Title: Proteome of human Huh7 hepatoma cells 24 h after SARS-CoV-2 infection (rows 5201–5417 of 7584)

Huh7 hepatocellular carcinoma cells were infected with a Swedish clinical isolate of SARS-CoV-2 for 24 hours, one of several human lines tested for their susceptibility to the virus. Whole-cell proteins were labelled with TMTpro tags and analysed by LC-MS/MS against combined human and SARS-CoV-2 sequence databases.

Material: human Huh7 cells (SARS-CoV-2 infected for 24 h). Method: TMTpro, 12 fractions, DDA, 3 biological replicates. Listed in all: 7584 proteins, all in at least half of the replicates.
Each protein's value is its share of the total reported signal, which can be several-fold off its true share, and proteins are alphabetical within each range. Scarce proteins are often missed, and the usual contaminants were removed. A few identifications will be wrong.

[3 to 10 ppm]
Phospholipid-transporting ATPase ABCA1 (ABCA1)
Actin-related protein 6 (ACTR6)
Actin filament-associated protein 1 (AFAP1)
Proline-rich AKT1 substrate 1 (AKT1S1)
UDP-N-acetylglucosamine transferase subunit ALG13 (ALG13)
Dol-P-Man:Man(5)GlcNAc(2)-PP-Dol alpha-1,3-mannosyltransferase (ALG3)
Nucleic acid dioxygenase ALKBH1 (ALKBH1)
Anaphase-promoting complex subunit 16 (ANAPC16)
Ankyrin repeat and SAM domain-containing protein 1A (ANKS1A)
DNA dC->dU-editing enzyme APOBEC-3B (APOBEC3B)
Rho GTPase-activating protein 21 (ARHGAP21)
Beta-arrestin-1 (ARRB1)
Arylsulfatase A (ARSA)
Splicing regulator ARVCF (ARVCF)
Arginyl-tRNA--protein transferase 1 (ATE1)
Cyclic AMP-dependent transcription factor ATF-1 (ATF1)
Phospholipid-transporting ATPase IH (ATP11A)
Ataxin-1-like (ATXN1L)
Beta-1,3-glucosyltransferase (B3GLCT)
Beta-1,4-galactosyltransferase 7 (B4GALT7)
Bcl-2 homologous antagonist/killer (BAK1)
B-cell CLL/lymphoma 7 protein family member A (BCL7A)
BH3-interacting domain death agonist (BID)
Biogenesis of lysosome-related organelles complex 1 subunit 4 (BLOC1S4)
18S rRNA (guanine-N(7))-methyltransferase (BUD23)
Ester hydrolase C11orf54 (C11orf54)
UPF0711 protein C18orf21 (C18orf21)
Glycoprotein-N-acetylgalactosamine 3-beta-galactosyltransferase 1 (C1GALT1)
C1GALT1-specific chaperone 1 (C1GALT1C1)
UPF0690 protein C1orf52 (C1orf52)
Calcium-dependent secretion activator 2 (CADPS2)
Caspase-9 (CASP9)
Cytosolic arginine sensor for mTORC1 subunit 2 (CASTOR2)
Cyclin-L2 (CCNL2)
Cdc42 effector protein 4 (CDC42EP4)
CCAAT/enhancer-binding protein gamma (CEBPG)
Centromere protein H (CENPH)
Centrosomal protein of 72 kDa (CEP72)
Corepressor interacting with RBPJ 1 (CIR1)
Calsyntenin-1 (CLSTN1)
Ubiquinone biosynthesis monooxygenase COQ6, mitochondrial (COQ6)
NADPH-dependent 3-demethoxyubiquinone 3-hydroxylase, mitochondrial (COQ7)
Carboxypeptidase M (CPM)
Protein disulfide isomerase CRELD1 (CRELD1)
Casein kinase I isoform epsilon (CSNK1E)
Cytochrome b-245 chaperone 1 (CYBC1)
Dachshund homolog 1 (DACH1)
Distal membrane-arm assembly complex protein 2 (DMAC2)
DNA (cytosine-5)-methyltransferase 3B (DNMT3B)
Dr1-associated corepressor (DRAP1)
Dysbindin (DTNBP1)
tRNA-dihydrouridine(16/17) synthase [NAD(P)(+)]-like (DUS1L)
RNA/RNP complex-1-interacting phosphatase (DUSP11)
EARP and GARP complex-interacting protein 1 (EIPR1)
Echinoderm microtubule-associated protein-like 1 (EML1)
Epidermal growth factor receptor kinase substrate 8-like protein 2 (EPS8L2)
Protein FAM76B (FAM76B)
F-box only protein 11 (FBXO11)
F-box only protein 38 (FBXO38)
Formin-like protein 2 (FMNL2)
Ketosamine-3-kinase (FN3KRP)
Polypeptide N-acetylgalactosaminyltransferase 10 (GALNT10)
Growth arrest-specific protein 2 (GAS2)
Grancalcin (GCA)
Glutaredoxin-2, mitochondrial (GLRX2)
Guanine nucleotide-binding protein subunit beta-4 (GNB4)
Guanine nucleotide-binding protein G(I)/G(S)/G(O) subunit gamma-12 (GNG12)
Gasdermin-A (GSDMA)
Gasdermin-D (GSDMD)
HAUS augmin-like complex subunit 1 (HAUS1)
HAUS augmin-like complex subunit 3 (HAUS3)
Protein deacetylase HDAC6 (HDAC6)
HEAT repeat-containing protein 6 (HEATR6)
Biotin--protein ligase (HLCS)
Inhibitor of growth protein 1 (ING1)
Inositol polyphosphate-5-phosphatase A (INPP5A)
Phosphatidylinositol 3,4,5-trisphosphate 5-phosphatase 2 (INPPL1)
Integrator complex subunit 8 (INTS8)
Inositol 1,4,5-trisphosphate-gated calcium channel ITPR3 (ITPR3)
Sickle tail protein homolog (KIAA1217)
Kinesin-like protein KIF18A (KIF18A)
Outer kinetochore KNL1 complex subunit KNL1 (KNL1)
Plastin-2 (LCP1)
Octanoyl-[acyl-carrier-protein]:protein N-octanoyltransferase LIPT2, mitochondrial (LIPT2)
DISP complex protein LRCH3 (LRCH3)
Low-density lipoprotein receptor-related protein 2 (LRP2)
Membrane-associated guanylate kinase, WW and PDZ domain-containing protein 3 (MAGI3)
Mucosa-associated lymphoid tissue lymphoma translocation protein 1 (MALT1)
Protein MANBAL (MANBAL)
Mitogen-activated protein kinase 8 (MAPK8)
Methyl-CpG-binding domain protein 4 (MBD4)
MAP3K12-binding inhibitory protein 1 (MBIP)
tRNA N(3)-cytidine methyltransferase METTL2B (METTL2B)
Molybdate-anion transporter (MFSD5)
Major facilitator superfamily domain-containing protein 8 (MFSD8)
Misshapen-like kinase 1 (MINK1)
GATOR2 complex protein MIOS (MIOS)
MORC family CW-type zinc finger protein 3 (MORC3)
Myelin protein zero-like protein 1 (MPZL1)
Translation initiation factor IF-3, mitochondrial (MTIF3)
H/ACA ribonucleoprotein complex non-core subunit NAF1 (NAF1)
Probable N-acetyltransferase 14 (NAT14)
Protein NDRG2 (NDRG2)
Adaptin ear-binding coat-associated protein 1 (NECAP1)
Nuclear transcription factor Y subunit beta (NFYB)
NF-kappa-B-activating protein (NKAP)
Nuclear receptor 2C2-associated protein (NR2C2AP)
Cytosolic Fe-S cluster assembly factor NUBP1 (NUBP1)
FMR1-interacting protein NUFIP1 (NUFIP1)
Osteopetrosis-associated transmembrane protein 1 (OSTM1)
Ubiquitin thioesterase OTUB2 (OTUB2)
Serine/threonine-protein kinase PAK 1 (PAK1)
Protein PAXX (PAXX)
Polycomb group RING finger protein 6 (PCGF6)
PCNA-associated factor (PCLAF)
Platelet-derived growth factor receptor alpha (PDGFRA)
All trans-polyprenyl-diphosphate synthase PDSS1 (PDSS1)
Pyridoxal kinase (PDXK)
Peroxisome assembly protein 26 (PEX26)
PHD finger protein 10 (PHF10)
E3 SUMO-protein ligase PIAS1 (PIAS1)
Protein PIMREG (PIMREG)
Plakophilin-1 (PKP1)
DNA polymerase beta (POLB)
Protection of telomeres protein 1 (POT1)
POU domain, class 2, transcription factor 1 (POU2F1)
Protein phosphatase 1 regulatory subunit 21 (PPP1R21)
Serine/threonine-protein phosphatase 6 regulatory subunit 1 (PPP6R1)
5'-AMP-activated protein kinase subunit beta-1 (PRKAB1)
Serine/threonine-protein kinase D2 (PRKD2)
PH and SEC7 domain-containing protein 3 (PSD3)
Protein tyrosine phosphatase type IVA 2 (PTP4A2)
Receptor-type tyrosine-protein phosphatase alpha (PTPRA)
Rab9 effector protein with kelch motifs (RABEPK)
Rab GTPase-activating protein 1-like (RABGAP1L)
DNA repair protein RAD51 homolog 3 (RAD51C)
Helicase ARIP4 (RAD54L2)
Putative ribosome-binding factor A, mitochondrial (RBFA)
RNA-binding protein 4B (RBM4B)
RNA-binding protein with multiple splicing 2 (RBPMS2)
Roquin-1 (RC3H1)
CAAX prenyl protease 2 (RCE1)
E3 ubiquitin-protein ligase rififylin (RFFL)
Regulator of G-protein signaling 19 (RGS19)
Rhomboid domain-containing protein 2 (RHBDD2)
Rhophilin-2 (RHPN2)
Chaperone Ric-8B (RIC8B)
Ribonuclease H2 subunit C (RNASEH2C)
E3 ubiquitin-protein ligase RNF170 (RNF170)
E3 ubiquitin-protein ligase RNF181 (RNF181)
Ribosomal protein S6 kinase beta-1 (RPS6KB1)
Lysine-specific demethylase 9 (RSBN1)
RING finger and SPRY domain-containing protein 1 (RSPRY1)
Reticulon-1 (RTN1)
RUN and FYVE domain-containing protein 2 (RUFY2)
Protein RUFY3 (RUFY3)
RWD domain-containing protein 4 (RWDD4)
Retinoic acid receptor RXR-alpha (RXRA)
Protein Smaug homolog 2 (SAMD4B)
SAYSvFN domain-containing protein 1 (SAYSD1)
Semaphorin-4C (SEMA4C)
Alpha-1-antichymotrypsin (SERPINA3)
Shugoshin 2 (SGO2)
SH3 domain-binding protein 1 (SH3BP1)
SIN3-HDAC complex-associated factor (SINHCAF)
NAD-dependent protein deacylase sirtuin-5, mitochondrial (SIRT5)
MFS-type transporter SLC18B1 (SLC18B1)
Mitochondrial adenyl nucleotide antiporter SLC25A23 (SLC25A23)
Mitochondrial adenyl nucleotide antiporter SLC25A25 (SLC25A25)
Solute carrier family 26 member 6 (SLC26A6)
Equilibrative nucleoside transporter 2 (SLC29A2)
Calcium/manganese antiporter SLC30A10 (SLC30A10)
Sodium/myo-inositol cotransporter (SLC5A3)
Sodium-dependent neutral amino acid transporter B(0)AT2 (SLC6A15)
Sodium- and chloride-dependent taurine transporter (SLC6A6)
Nonsense-mediated mRNA decay factor SMG5 (SMG5)
Nonsense-mediated mRNA decay factor SMG7 (SMG7)
Small integral membrane protein 20 (SMIM20)
Histone-lysine N-methyltransferase SMYD3 (SMYD3)
Sorting nexin-14 (SNX14)
Spindlin interactor and repressor of chromatin-binding protein (SPINDOC)
Serine racemase (SRR)
Synaptophysin (SYP)
Transcription initiation factor TFIID subunit 4 (TAF4)
Transcription initiation factor TFIID subunit 5 (TAF5)
Transcription initiation factor TFIID subunit 8 (TAF8)
Tax1-binding protein 1 (TAX1BP1)
Tubulin-specific chaperone C (TBCC)
Tissue factor pathway inhibitor (TFPI)
Trimethylguanosine synthase (TGS1)
Treslin (TICRR)
Transmembrane protein 181 (TMEM181)
Transmembrane protein 222 (TMEM222)
Transmembrane and ubiquitin-like domain-containing protein 2 (TMUB2)
TRAF2 and NCK-interacting protein kinase (TNIK)
Mitochondrial import receptor subunit TOM40B (TOMM40L)
E3 ubiquitin-protein ligase TRIM32 (TRIM32)
tRNA (adenine(58)-N(1))-methyltransferase, mitochondrial (TRMT61B)
Tuberin (TSC2)
18S rRNA aminocarboxypropyltransferase (TSR3)
Tubulin gamma-1 chain (TUBG1)
Beta-taxilin (TXLNB)
Uridine-cytidine kinase-like 1 (UCKL1)
Deubiquitinating protein VCPIP1 (VCPIP1)
WASH complex subunit 3 (WASHC3)
WD repeat-containing protein 44 (WDR44)
GATOR2 complex protein WDR59 (WDR59)
WD repeat-containing protein 81 (WDR81)
WAS/WASL-interacting protein family member 2 (WIPF2)
Solute carrier family 53 member 1 (XPR1)
Transcriptional coactivator YAP1 (YAP1)
Protein YIF1B (YIF1B)
Protein yippee-like 5 (YPEL5)
Zinc fingers and homeoboxes protein 1 (ZHX1)
Zinc finger protein 706 (ZNF706)
Zinc finger protein 836 (ZNF836)
Protein ZNRD2 (ZNRD2)